== ERG24 – Delta(14)-sterol reductase ERG24, Saccharomyces cerevisiae ==

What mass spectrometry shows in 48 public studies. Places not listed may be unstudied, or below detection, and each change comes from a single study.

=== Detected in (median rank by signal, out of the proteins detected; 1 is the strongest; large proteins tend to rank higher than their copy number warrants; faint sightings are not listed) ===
- cultured cells; #1600 of 3400 (38 studies, middle half 1200 to 2000)

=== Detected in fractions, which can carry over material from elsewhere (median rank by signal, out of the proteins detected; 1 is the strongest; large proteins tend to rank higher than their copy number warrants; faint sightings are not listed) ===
- cultured cells, mitochondria; #600 of 2800 (1 study)
- cultured cells, 6,000 g pellet; #760 of 4000 (1 study)
- cultured cells, vacuolar membrane; #720 of 2600 (1 study)
- cultured cells, 3,000 g pellet; #1000 of 3900 (1 study)

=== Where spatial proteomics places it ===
- endoplasmic reticulum; yeast cells

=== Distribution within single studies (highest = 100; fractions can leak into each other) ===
- fractions of cultured cells: ER membranes, Rtn1 immunoisolation 100, carbonate-washed membranes 22, crude membranes 12, whole 4
- fractions of cultured cells: 6,000 g pellet 100, 3,000 g pellet 77, 1,000 g pellet 56, 12,000 g pellet 42, down to 24,000 g pellet 12

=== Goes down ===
- two-compartment scale-down system with glucose gradients vs single well-mixed chemostat, in glucose-limited chemostat cultures of Saccharomyces cerevisiae CEN.PK113-7D: 2-fold (n=18)
- Zeocin vs untreated, in wild-type cells, in chromatin fraction of alpha-factor G1-arrested Saccharomyces cerevisiae cells: 1.4-fold (n=3)
- Hsf1 depletion with Msn2/Msn4 deletion vs wild type, at 37 °C for 60 min, in Saccharomyces cerevisiae cells: 1.6-fold (n=3)
- 8 mM DTT (2 h) vs untreated, in whole-cell homogenate of Saccharomyces cerevisiae (strain SSY122) cells grown in SCD medium: 1.8-fold (n=3)

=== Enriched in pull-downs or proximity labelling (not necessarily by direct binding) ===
- ALFA-tagged Lcb1 pull-down vs untagged control pull-down, in anti-ALFA pull-downs from Saccharomyces cerevisiae cells: 6.6-fold (n=3)
- intermembrane space APEX vs no APEX, wild type, in streptavidin pull-downs of biotinylated proteins from isolated mitochondria of Saccharomyces cerevisiae: quantified only in WT IMS-APEX (n=4)

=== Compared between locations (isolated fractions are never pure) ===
- pellet vs supernatant fraction, unstressed, in high-speed sedimentation fractions of cross-linked lysate of Saccharomyces cerevisiae cells expressing Myc-tagged Tpk3: 2.7-fold higher (n=3)
- Elo3-isolated ER membranes vs whole cell lysate, in Saccharomyces cerevisiae cells expressing Elo3 bait grown in SCD complete medium: 17-fold higher (n=3)
- Rtn1-isolated ER membranes vs whole cell lysate, in Saccharomyces cerevisiae cells expressing Rtn1 bait grown in SCD complete medium: 12-fold higher (n=3)